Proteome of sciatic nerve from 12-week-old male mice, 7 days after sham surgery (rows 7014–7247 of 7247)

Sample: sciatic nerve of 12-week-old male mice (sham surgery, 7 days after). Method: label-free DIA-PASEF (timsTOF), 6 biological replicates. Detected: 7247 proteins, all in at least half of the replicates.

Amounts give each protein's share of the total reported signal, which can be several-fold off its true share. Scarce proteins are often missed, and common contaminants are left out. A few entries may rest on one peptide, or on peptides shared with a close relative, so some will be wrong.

7014. Chrac1, Chromatin accessibility complex protein 1 [Q9JKP8] | 2.8 ppm, detected in 3 of 6
7015. Ap4b1, AP-4 complex subunit beta-1 [Q9WV76] | 2.8 ppm, detected in 3 of 6
7016. Alkbh6, Probable RNA/DNA demethylase ALKBH6 [Q8K2U2] | 2.7 ppm, detected in 3 of 6
7017. Tpst2, Protein-tyrosine sulfotransferase 2 [O88856] | 2.7 ppm, detected in 3 of 6
7018. Pde3a, cGMP-inhibited 3',5'-cyclic phosphodiesterase 3A [Q9Z0X4] | 2.7 ppm, detected in 3 of 6
7019. Med30, Mediator of RNA polymerase II transcription subunit 30 [Q9CQI9] | 2.7 ppm, detected in 3 of 6
7020. Ccnt1, Cyclin-T1 [Q9QWV9] | 2.7 ppm, detected in 4 of 6
7021. Trim24, Transcription intermediary factor 1-alpha [Q64127] | 2.7 ppm, detected in 3 of 6
7022. Kctd5, BTB/POZ domain-containing protein KCTD5 [Q8VC57] | 2.7 ppm, detected in 3 of 6
7023. Cacul1, CDK2-associated and cullin domain-containing protein 1 [Q8R0X2] | 2.7 ppm, detected in 3 of 6
7024. Rxrb, Retinoic acid receptor RXR-beta [P28704] | 2.7 ppm, detected in 4 of 6
7025. Pdf, Peptide deformylase, mitochondrial [S4R2K0] | 2.7 ppm, detected in 4 of 6
7026. Tmem126b, Complex I assembly factor TMEM126B, mitochondrial [Q9D1R1] | 2.7 ppm, detected in 3 of 6
7027. Spire2, Protein spire homolog 2 [Q8K1S6] | 2.7 ppm, detected in 3 of 6
7028. Myct1, Myc target protein 1 [Q8R411] | 2.7 ppm, detected in 3 of 6
7029. Rtp4, Receptor-transporting protein 4 [Q9ER80] | 2.7 ppm, detected in 3 of 6
7030. Lztr1, Leucine-zipper-like transcriptional regulator 1 [Q9CQ33] | 2.7 ppm, detected in 5 of 6
7031. Runx2, Runt-related transcription factor 2 [Q08775] | 2.7 ppm, detected in 4 of 6
7032. Fli1, Friend leukemia integration 1 transcription factor [P26323] | 2.7 ppm, detected in 3 of 6
7033. Mthfsd, Methenyltetrahydrofolate synthase domain-containing protein [Q3URQ7] | 2.7 ppm, detected in 3 of 6
7034. Kntc1, Kinetochore-associated protein 1 [Q8C3Y4] | 2.7 ppm, detected in 3 of 6
7035. Tnfaip6, Tumor necrosis factor-inducible gene 6 protein [O08859] | 2.6 ppm, detected in 3 of 6
7036. Dnaaf10, Dynein axonemal assembly factor 10 [Q8BGF3] | 2.6 ppm, detected in 3 of 6
7037. Ngdn, Neuroguidin [Q9DB96] | 2.6 ppm, detected in 4 of 6
7038. Mipep, Mitochondrial intermediate peptidase [A6H611] | 2.6 ppm, detected in 3 of 6
7039. Noc3l, Nucleolar complex protein 3 homolog [Q8VI84] | 2.6 ppm, detected in 4 of 6
7040. Chek2, Serine/threonine-protein kinase Chk2 [Q9Z265] | 2.6 ppm, detected in 3 of 6
7041. Kdm1b, Lysine-specific histone demethylase 1B [Q8CIG3] | 2.6 ppm, detected in 4 of 6
7042. Znf622, Cytoplasmic 60S subunit biogenesis factor ZNF622 [Q91VY9] | 2.6 ppm, detected in 4 of 6
7043. Dagla, Diacylglycerol lipase-alpha [Q6WQJ1] | 2.6 ppm, detected in 3 of 6
7044. Ltbp2, Latent-transforming growth factor beta-binding protein 2 [O08999] | 2.6 ppm, detected in 3 of 6
7045. Ust, Uronyl 2-sulfotransferase [Q8BUB6] | 2.6 ppm, detected in 3 of 6
7046. Iqsec2, IQ motif and SEC7 domain-containing protein 2 [Q5DU25] | 2.6 ppm, detected in 3 of 6
7047. Unc13d, Protein unc-13 homolog D [B2RUP2] | 2.6 ppm, detected in 3 of 6
7048. Psme3ip1, PSME3-interacting protein [Q91WE2] | 2.6 ppm, detected in 3 of 6
7049. Zmym2/Zmym5, Zinc finger MYM-type protein 2 [Q9CU65] | 2.6 ppm, detected in 3 of 6
7050. Mier1, Mesoderm induction early response protein 1 [Q5UAK0] | 2.6 ppm, detected in 3 of 6
7051. Arnt, Aryl hydrocarbon receptor nuclear translocator [P53762] | 2.6 ppm, detected in 3 of 6
7052. Fat4, Protocadherin Fat 4 [Q2PZL6] | 2.6 ppm, detected in 3 of 6
7053. Stx3, Syntaxin-3 [Q64704] | 2.6 ppm, detected in 3 of 6
7054. Kptn, KICSTOR complex protein kaptin [Q8VCX6] | 2.6 ppm, detected in 3 of 6
7055. Ppp1r1a, Protein phosphatase 1 regulatory subunit 1A [Q9ERT9] | 2.6 ppm, detected in 3 of 6
7056. Nek8, Serine/threonine-protein kinase Nek8 [Q91ZR4] | 2.6 ppm, detected in 3 of 6
7057. Ears2, Nondiscriminating glutamyl-tRNA synthetase EARS2, mitochondrial [Q9CXJ1] | 2.5 ppm, detected in 4 of 6
7058. Cyp7b1, Cytochrome P450 7B1 [Q60991] | 2.5 ppm, detected in 3 of 6
7059. Sbno1, Protein strawberry notch homolog 1 [Q689Z5] | 2.5 ppm, detected in 3 of 6
7060. Rpain, RPA-interacting protein [Q9CWY9] | 2.5 ppm, detected in 3 of 6
7061. Trim30a, Tripartite motif-containing protein 30A [P15533] | 2.5 ppm, detected in 3 of 6
7062. Kif16b, Kinesin-like protein KIF16B [B1AVY7] | 2.5 ppm, detected in 3 of 6
7063. Pomk, Protein O-mannose kinase [Q3TUA9] | 2.5 ppm, detected in 4 of 6
7064. Eif2ak3, Eukaryotic translation initiation factor 2-alpha kinase 3 [Q9Z2B5] | 2.5 ppm, detected in 4 of 6
7065. Dhtkd1, 2-oxoadipate dehydrogenase complex component E1 [A2ATU0] | 2.5 ppm, detected in 3 of 6
7066. Ttf2, Transcription termination factor 2 [Q5NC05] | 2.5 ppm, detected in 4 of 6
7067. Kdelr3, ER lumen protein-retaining receptor 3 [Q8R1L4] | 2.5 ppm, detected in 3 of 6
7068. Aff4, AF4/FMR2 family member 4 [Q9ESC8] | 2.5 ppm, detected in 4 of 6
7069. Sgf29, SAGA-associated factor 29 [Q9DA08] | 2.5 ppm, detected in 4 of 6
7070. Aar2, Protein AAR2 homolog [Q9D2V5] | 2.5 ppm, detected in 4 of 6
7071. Btrc/Fbxw11, F-box/WD repeat-containing protein 1A [Q3ULA2] | 2.5 ppm, detected in 4 of 6
7072. Sgsm1, Small G protein signaling modulator 1 [Q8BPQ7] | 2.4 ppm, detected in 3 of 6
7073. Dph1, 2-(3-amino-3-carboxypropyl)histidine synthase subunit 1 [Q5NCQ5] | 2.4 ppm, detected in 3 of 6
7074. Iba57, Iron-sulfur cluster assembly factor IBA57, mitochondrial [Q8CAK1] | 2.4 ppm, detected in 3 of 6
7075. Gfra3, GDNF family receptor alpha-3 [O35118] | 2.4 ppm, detected in 3 of 6
7076. Taf9, Transcription initiation factor TFIID subunit 9 [Q8VI33] | 2.4 ppm, detected in 4 of 6
7077. Nmes1, Normal mucosa of esophagus-specific gene 1 protein [Q810Q5] | 2.4 ppm, detected in 3 of 6
7078. Lrch2, Leucine-rich repeat and calponin homology domain-containing protein 2 [Q3UMG5] | 2.4 ppm, detected in 4 of 6
7079. Mrpl20, Large ribosomal subunit protein bL20m [Q9CQL4] | 2.4 ppm, detected in 3 of 6
7080. Scaf8, SR-related and CTD-associated factor 8 [Q6DID3] | 2.4 ppm, detected in 4 of 6
7081. Zfp37, Zinc finger protein 37 [P17141] | 2.4 ppm, detected in 3 of 6
7082. Tango6, Transport and Golgi organization protein 6 homolog [Q8C3S2] | 2.4 ppm, detected in 3 of 6
7083. Bace2, Beta-secretase 2 [Q9JL18] | 2.4 ppm, detected in 3 of 6
7084. Sin3b, Paired amphipathic helix protein Sin3b [Q62141] | 2.4 ppm, detected in 3 of 6
7085. Sephs2, Selenide, water dikinase 2 [P97364] | 2.4 ppm, detected in 4 of 6
7086. Utp14a, U3 small nucleolar RNA-associated protein 14 homolog A [Q640M1] | 2.4 ppm, detected in 5 of 6
7087. Fig4, Polyphosphoinositide phosphatase [Q91WF7] | 2.4 ppm, detected in 3 of 6
7088. Nrxn1 | 2.4 ppm, detected in 3 of 6
7089. Pyroxd2, Pyridine nucleotide-disulfide oxidoreductase domain-containing protein 2 [Q3U4I7] | 2.4 ppm, detected in 3 of 6
7090. Urgcp, Up-regulator of cell proliferation [Q5NCI0] | 2.4 ppm, detected in 3 of 6
7091. Eif4e3, Eukaryotic translation initiation factor 4E type 3 [Q9DBB5] | 2.4 ppm, detected in 3 of 6
7092. Hycc2, Hyccin 2 [Q8C729] | 2.4 ppm, detected in 3 of 6
7093. Gpat4, Glycerol-3-phosphate acyltransferase 4 [Q8K2C8] | 2.4 ppm, detected in 3 of 6
7094. Rnf13, E3 ubiquitin-protein ligase RNF13 [O54965] | 2.4 ppm, detected in 3 of 6
7095. Dhps, Deoxyhypusine synthase [Q3TXU5] | 2.3 ppm, detected in 4 of 6
7096. Synpo2l, Synaptopodin 2-like protein [Q8BWB1] | 2.3 ppm, detected in 3 of 6
7097. Plekhh3, Pleckstrin homology domain-containing family H member 3 [Q8VCE9] | 2.3 ppm, detected in 4 of 6
7098. Tnip1, TNFAIP3-interacting protein 1 [Q9WUU8] | 2.3 ppm, detected in 3 of 6
7099. Ints14, Integrator complex subunit 14 [Q8R3P6] | 2.3 ppm, detected in 4 of 6
7100. Dyrk1a/Dyrk1b, Dual specificity tyrosine-phosphorylation-regulated kinase 1A [Q61214] | 2.3 ppm, detected in 3 of 6
7101. Mmgt1, ER membrane protein complex subunit 5 [Q8K273] | 2.3 ppm, detected in 3 of 6
7102. Peli2, E3 ubiquitin-protein ligase pellino homolog 2 [Q8BST6] | 2.3 ppm, detected in 3 of 6
7103. Slc17a6, Vesicular glutamate transporter 2 [Q8BLE7] | 2.3 ppm, detected in 3 of 6
7104. Pgbd5, PiggyBac transposable element-derived protein 5 [D3YZI9] | 2.3 ppm, detected in 3 of 6
7105. Mul1, Mitochondrial ubiquitin ligase activator of NFKB 1 [Q8VCM5] | 2.3 ppm, detected in 4 of 6
7106. Ddn, Dendrin [Q80TS7] | 2.3 ppm, detected in 3 of 6
7107. Gon7, EKC/KEOPS complex subunit GON7 [P0C8B4] | 2.3 ppm, detected in 3 of 6
7108. Sema4a, Semaphorin-4A [Q62178] | 2.2 ppm, detected in 3 of 6
7109. Slu7, Pre-mRNA-splicing factor SLU7 [Q8BHJ9] | 2.2 ppm, detected in 3 of 6
7110. Cck, Cholecystokinin [P09240] | 2.2 ppm, detected in 3 of 6
7111. Mast3, Microtubule-associated serine/threonine-protein kinase 3 [Q3U214] | 2.2 ppm, detected in 4 of 6
7112. Phrf1, PHD and RING finger domain-containing protein 1 [A6H619] | 2.2 ppm, detected in 3 of 6
7113. Pde3b, cGMP-inhibited 3',5'-cyclic phosphodiesterase 3B [Q61409] | 2.2 ppm, detected in 3 of 6
7114. Sphk1, Sphingosine kinase 1 [Q8CI15] | 2.2 ppm, detected in 3 of 6
7115. Spp2, Secreted phosphoprotein 24 [Q8K1I3] | 2.2 ppm, detected in 3 of 6
7116. Elf2, ETS-related transcription factor Elf-2 [Q9JHC9] | 2.2 ppm, detected in 4 of 6
7117. Utp23, rRNA-processing protein UTP23 homolog [Q9CX11] | 2.2 ppm, detected in 3 of 6
7118. Bfar, Bifunctional apoptosis regulator [Q8R079] | 2.1 ppm, detected in 3 of 6
7119. Ercc3, General transcription and DNA repair factor IIH helicase/translocase subunit XPB [P49135] | 2.1 ppm, detected in 4 of 6
7120. Actr8, Actin-related protein 8 [Q8R2S9] | 2.1 ppm, detected in 4 of 6
7121. Dennd5b, DENN domain-containing protein 5B [A2RSQ0] | 2.1 ppm, detected in 3 of 6
7122. Creb5, Cyclic AMP-responsive element-binding protein 5 [Q8K1L0] | 2.1 ppm, detected in 3 of 6
7123. Prex2, Phosphatidylinositol 3,4,5-trisphosphate-dependent Rac exchanger 2 protein [Q3LAC4] | 2.1 ppm, detected in 3 of 6
7124. Gpsm2, G-protein-signaling modulator 2 [Q8VDU0] | 2.1 ppm, detected in 3 of 6
7125. Ndfip2, NEDD4 family-interacting protein 2 [Q91ZP6] | 2.1 ppm, detected in 3 of 6
7126. Cblb, E3 ubiquitin-protein ligase CBL-B [Q3TTA7] | 2.1 ppm, detected in 3 of 6
7127. Naa16, N-alpha-acetyltransferase 16, NatA auxiliary subunit [Q9DBB4] | 2.1 ppm, detected in 3 of 6
7128. Mttp, Microsomal triglyceride transfer protein large subunit [O08601] | 2.1 ppm, detected in 5 of 6
7129. Heatr6, HEAT repeat-containing protein 6 [Q6P1G0] | 2.1 ppm, detected in 3 of 6
7130. Gxylt1, Glucoside xylosyltransferase 1 [Q3UHH8] | 2.1 ppm, detected in 3 of 6
7131. Cracd, Capping protein-inhibiting regulator of actin dynamics [Q5PR69] | 2.1 ppm, detected in 3 of 6
7132. Dennd1b, DENN domain-containing protein 1B [Q3U1T9] | 2.1 ppm, detected in 3 of 6
7133. Dcun1d3, DCN1-like protein 3 [Q8K0V2] | 2.1 ppm, detected in 3 of 6
7134. Ptrh1, Probable peptidyl-tRNA hydrolase [Q8BW00] | 2 ppm
7135. Cdc42ep3, Cdc42 effector protein 3 [Q9CQC5] | 2 ppm, detected in 3 of 6
7136. Sdc3, Syndecan-3 [Q64519] | 2 ppm, detected in 3 of 6
7137. Mmp23, Matrix metalloproteinase-23 [O88676] | 2 ppm, detected in 3 of 6
7138. Sdhaf1, Succinate dehydrogenase assembly factor 1, mitochondrial [Q3U276] | 2 ppm, detected in 3 of 6
7139. Slc18a3, Vesicular acetylcholine transporter [O35304] | 2 ppm, detected in 3 of 6
7140. Tmem94, Transmembrane protein 94 [Q7TSH8] | 2 ppm, detected in 3 of 6
7141. Dcbld2, Discoidin, CUB and LCCL domain-containing protein 2 [Q91ZV3] | 2 ppm, detected in 4 of 6
7142. Gtpbp10, GTP-binding protein 10 [Q8K013] | 2 ppm, detected in 4 of 6
7143. Ddx52, Probable ATP-dependent RNA helicase DDX52 [Q8K301] | 2 ppm, detected in 3 of 6
7144. Smg7, Nonsense-mediated mRNA decay factor SMG7 [Q5RJH6] | 2 ppm, detected in 3 of 6
7145. Trem2, Triggering receptor expressed on myeloid cells 2 [Q99NH8] | 2 ppm, detected in 3 of 6
7146. Asap3, Arf-GAP with SH3 domain, ANK repeat and PH domain-containing protein 3 [Q5U464] | 2 ppm, detected in 3 of 6
7147. Mon1b, Vacuolar fusion protein MON1 homolog B [Q8BMQ8] | 2 ppm, detected in 4 of 6
7148. Znf276, Zinc finger protein 276 [Q8CE64] | 2 ppm, detected in 4 of 6
7149. Uri1, Unconventional prefoldin RPB5 interactor [Q3TLD5] | 2 ppm, detected in 3 of 6
7150. Baz1a, Bromodomain adjacent to zinc finger domain protein 1A [O88379] | 1.9 ppm, detected in 3 of 6
7151. Spry4, Protein sprouty homolog 4 [Q9WTP2] | 1.9 ppm, detected in 3 of 6
7152. Fam83h, Protein FAM83H [Q148V8] | 1.9 ppm
7153. Wnk2, Serine/threonine-protein kinase WNK2 [Q3UH66] | 1.9 ppm, detected in 5 of 6
7154. Anln, Anillin [Q8K298] | 1.9 ppm, detected in 3 of 6
7155. Klhl11, Kelch-like protein 11 [Q8CE33] | 1.9 ppm, detected in 3 of 6
7156. Kcnc3, Voltage-gated potassium channel KCNC3 [Q63959] | 1.9 ppm, detected in 3 of 6
7157. Hist2h2bb | 1.9 ppm, detected in 4 of 6
7158. Gramd1a, Protein Aster-A [Q8VEF1] | 1.9 ppm, detected in 4 of 6
7159. Rabl2, Rab-like protein 2A [E9Q9D5] | 1.9 ppm, detected in 3 of 6
7160. Tlcd2, TLC domain-containing protein 2 [Q8VC26] | 1.9 ppm, detected in 3 of 6
7161. Polr3b, DNA-directed RNA polymerase III subunit RPC2 [P59470] | 1.9 ppm
7162. Frmd3, FERM domain-containing protein 3 [Q8BHD4] | 1.9 ppm, detected in 3 of 6
7163. Ercc6l, DNA excision repair protein ERCC-6-like [Q8BHK9] | 1.9 ppm, detected in 3 of 6
7164. Hmgn3, High mobility group nucleosome-binding domain-containing protein 3 [Q9DCB1] | 1.9 ppm, detected in 3 of 6
7165. Slc25a40, Mitochondrial glutathione transporter SLC25A40 [Q8BGP6] | 1.9 ppm, detected in 3 of 6
7166. Dhx32, Putative pre-mRNA-splicing factor ATP-dependent RNA helicase DHX32 [Q8BZS9] | 1.9 ppm, detected in 3 of 6
7167. Mapkbp1, Mitogen-activated protein kinase-binding protein 1 [Q6NS57] | 1.8 ppm, detected in 3 of 6
7168. Itgb1bp1, Integrin beta-1-binding protein 1 [O35671] | 1.8 ppm, detected in 3 of 6
7169. Shroom3, Protein Shroom3 [Q9QXN0] | 1.8 ppm, detected in 3 of 6
7170. Fzd7, Frizzled-7 [Q61090] | 1.8 ppm, detected in 3 of 6
7171. Suds3, Sin3 histone deacetylase corepressor complex component SDS3 [Q8BR65] | 1.8 ppm, detected in 3 of 6
7172. Sdhaf2, Succinate dehydrogenase assembly factor 2, mitochondrial [Q8C6I2] | 1.8 ppm, detected in 3 of 6
7173. Ccnd3, G1/S-specific cyclin-D3 [P30282] | 1.8 ppm, detected in 3 of 6
7174. Dnph1, 5-hydroxymethyl-dUMP N-hydrolase [Q80VJ3] | 1.8 ppm, detected in 3 of 6
7175. Shisa3, Protein shisa-3 homolog [Q3UPR0] | 1.8 ppm, detected in 3 of 6
7176. Coq4, Ubiquinone biosynthesis protein COQ4 homolog, mitochondrial [Q8BGB8] | 1.8 ppm, detected in 3 of 6
7177. Icoslg, ICOS ligand [Q9JHJ8] | 1.8 ppm, detected in 4 of 6
7178. Moxd1, DBH-like monooxygenase protein 1 [Q9CXI3] | 1.8 ppm, detected in 3 of 6
7179. Cic, Protein capicua homolog [Q924A2] | 1.7 ppm, detected in 5 of 6
7180. Lrrk1, Leucine-rich repeat serine/threonine-protein kinase 1 [Q3UHC2] | 1.7 ppm, detected in 3 of 6
7181. Bbs4, BBSome complex member BBS4 [Q8C1Z7] | 1.7 ppm, detected in 5 of 6
7182. Cxxc1, CXXC-type zinc finger protein 1 [Q9CWW7] | 1.7 ppm, detected in 3 of 6
7183. Plpp2, Phospholipid phosphatase 2 [Q9DAX2] | 1.7 ppm, detected in 3 of 6
7184. Trmt11, tRNA (guanine(10)-N(2))-methyltransferase TRMT11 [Q9CWH5] | 1.7 ppm, detected in 3 of 6
7185. Hps3, BLOC-2 complex member HPS3 [Q91VB4] | 1.7 ppm, detected in 3 of 6
7186. Lyst, Lysosomal-trafficking regulator [P97412] | 1.7 ppm, detected in 3 of 6
7187. Ranbp17/Xpo7, Ran-binding protein 17 [Q99NF8] | 1.7 ppm
7188. Elane, Neutrophil elastase [Q3UP87] | 1.6 ppm, detected in 3 of 6
7189. Kin, DNA/RNA-binding protein KIN17 [Q8K339] | 1.6 ppm, detected in 3 of 6
7190. Csgalnact1, Chondroitin sulfate N-acetylgalactosaminyltransferase 1 [Q8BJQ9] | 1.6 ppm, detected in 3 of 6
7191. Rrp1, Ribosomal RNA processing protein 1 homolog A [P56183] | 1.6 ppm, detected in 3 of 6
7192. Orc4, Origin recognition complex subunit 4 [O88708] | 1.6 ppm, detected in 3 of 6
7193. Tefm, Transcription elongation factor, mitochondrial [Q5SSK3] | 1.6 ppm, detected in 3 of 6
7194. Idnk, Probable gluconokinase [Q8R0J8] | 1.6 ppm, detected in 3 of 6
7195. Ccdc85c, Coiled-coil domain-containing protein 85C [E9Q6B2] | 1.6 ppm, detected in 3 of 6
7196. Odf2, Outer dense fiber protein 2 [A3KGV1] | 1.6 ppm, detected in 3 of 6
7197. Hgh1, Protein HGH1 homolog [Q8C3I8] | 1.5 ppm, detected in 3 of 6
7198. Ric1, Guanine nucleotide exchange factor subunit RIC1 [Q69ZJ7] | 1.5 ppm, detected in 3 of 6
7199. Mrfap1, MORF4 family-associated protein 1 [Q9CQL7] | 1.5 ppm, detected in 3 of 6
7200. Atn1, Atrophin-1 [O35126] | 1.5 ppm, detected in 3 of 6
7201. Aptx, Aprataxin [Q7TQC5] | 1.5 ppm, detected in 3 of 6
7202. Pign, GPI ethanolamine phosphate transferase 1 [Q9R1S3] | 1.5 ppm, detected in 3 of 6
7203. Ufsp1, Ufm1-specific protease 1 [Q9CZP0] | 1.5 ppm, detected in 3 of 6
7204. Mmp3, Stromelysin-1 [P28862] | 1.5 ppm, detected in 3 of 6
7205. Znf771, Zinc finger protein 771 [Q8BJ90] | 1.5 ppm, detected in 3 of 6
7206. Fuom, Fucose mutarotase [Q8R2K1] | 1.5 ppm, detected in 4 of 6
7207. Sema6c, Semaphorin-6C [Q9WTM3] | 1.5 ppm, detected in 3 of 6
7208. Stard8, StAR-related lipid transfer protein 8 [Q8K031] | 1.4 ppm, detected in 3 of 6
7209. Sdad1, Protein SDA1 homolog [Q80UZ2] | 1.4 ppm, detected in 3 of 6
7210. Shprh, E3 ubiquitin-protein ligase SHPRH [Q7TPQ3] | 1.4 ppm, detected in 3 of 6
7211. Rcan3, Calcipressin-3 [Q9JKK0] | 1.4 ppm, detected in 3 of 6
7212. Rfx5, DNA-binding protein Rfx5 [Q9JL61] | 1.4 ppm, detected in 3 of 6
7213. Unc45b, Protein unc-45 homolog B [Q8CGY6] | 1.4 ppm, detected in 3 of 6
7214. Ssbp3, Single-stranded DNA-binding protein 3 [Q9D032] | 1.4 ppm, detected in 3 of 6
7215. Taf10, Transcription initiation factor TFIID subunit 10 [Q8K0H5] | 1.4 ppm, detected in 3 of 6
7216. Ap4s1, AP-4 complex subunit sigma-1 [Q9WVL1] | 1.3 ppm, detected in 4 of 6
7217. Mettl1, tRNA (guanine-N(7)-)-methyltransferase [Q9Z120] | 1.3 ppm, detected in 3 of 6
7218. Phactr1/Phactr4, Phosphatase and actin regulator 1 [Q2M3X8] | 1.3 ppm, detected in 3 of 6
7219. Abcc5, ATP-binding cassette sub-family C member 5 [Q9R1X5] | 1.3 ppm, detected in 3 of 6
7220. Inpp4b, Type II inositol 3,4-bisphosphate 4-phosphatase [Q6P1Y8] | 1.3 ppm, detected in 3 of 6
7221. Gpr108, Protein GPR108 [Q91WD0] | 1.3 ppm, detected in 3 of 6
7222. Znf182, Zinc finger protein 182 [Q6P560] | 1.3 ppm, detected in 3 of 6
7223. Mt1, Metallothionein-1 [P02802] | 1.2 ppm, detected in 3 of 6
7224. Dus2, tRNA-dihydrouridine(20) synthase [NAD(P)+]-like [Q9D7B1] | 1.2 ppm, detected in 3 of 6
7225. Panx1, Pannexin-1 [Q9JIP4] | 1.2 ppm, detected in 3 of 6
7226. Mzt2, Mitotic-spindle organizing protein 2 [Q9CQ25] | 1.2 ppm, detected in 3 of 6
7227. Mtrf1l, Peptide chain release factor 1-like, mitochondrial [Q8BJU9] | 1.2 ppm, detected in 3 of 6
7228. Rsbn1, Lysine-specific demethylase 9 [Q80T69] | 1.2 ppm, detected in 3 of 6
7229. Sh3gl3, Endophilin-A3 [Q62421] | 1.1 ppm, detected in 3 of 6
7230. Gins3, DNA replication complex GINS protein PSF3 [Q9CY94] | 1.1 ppm, detected in 4 of 6
7231. Lcp2, Lymphocyte cytosolic protein 2 [Q60787] | 1.1 ppm, detected in 3 of 6
7232. Mob3a, MOB kinase activator 3A [Q8BSU7] | 1.1 ppm, detected in 3 of 6
7233. Rfxap, Regulatory factor X-associated protein [Q8VCG9] | 1.1 ppm, detected in 3 of 6
7234. Orc3, Origin recognition complex subunit 3 [Q9JK30] | 1.1 ppm, detected in 4 of 6
7235. Riok1, Serine/threonine-protein kinase RIO1 [Q922Q2] | 1.1 ppm, detected in 3 of 6
7236. Tprn, Taperin [A2AI08] | 1 ppm, detected in 3 of 6
7237. Tceal5, Transcription elongation factor A protein-like 5 [Q8CCT4] | 1 ppm, detected in 3 of 6
7238. Ppp1r14c, Protein phosphatase 1 regulatory subunit 14C [Q8R4S0] | 0.96 ppm, detected in 3 of 6
7239. Tspan4, Tetraspanin-4 [Q9DCK3] | 0.91 ppm, detected in 3 of 6
7240. Stk11ip, Serine/threonine-protein kinase 11-interacting protein [Q3TAA7] | 0.89 ppm, detected in 3 of 6
7241. Pkia, cAMP-dependent protein kinase inhibitor alpha [P63248] | 0.86 ppm, detected in 3 of 6
7242. Heph, Hephaestin [Q9Z0Z4] | 0.81 ppm, detected in 3 of 6
7243. Sdsl, Serine dehydratase-like [Q8R238] | 0.79 ppm, detected in 3 of 6
7244. Agap2, Arf-GAP with GTPase, ANK repeat and PH domain-containing protein 2 [Q3UHD9] | 0.77 ppm, detected in 3 of 6
7245. Saysd1, SAYSvFN domain-containing protein 1 [Q8K190] | 0.72 ppm, detected in 3 of 6
7246. Ttc17, Tetratricopeptide repeat protein 17 [E9PVB5] | 0.72 ppm, detected in 4 of 6
7247. Htra4, Serine protease HTRA4 [A2RT60] | 0.69 ppm, detected in 3 of 6